**Gallus gallus STX16 Syntaxin 16 [A0A8V0YI90]**

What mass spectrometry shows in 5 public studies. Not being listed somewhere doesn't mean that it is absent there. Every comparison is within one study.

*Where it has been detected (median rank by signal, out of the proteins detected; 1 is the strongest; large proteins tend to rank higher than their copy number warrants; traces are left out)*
brain; rank 2300 of 6300 (1 study)
embryonic fibroblasts; rank 1600 of 2300 (1 study)
DT40 cells; rank 2600 of 5100 (2 studies, 2100 to 3100)
midbrain; rank 3000 of 5800 (1 study)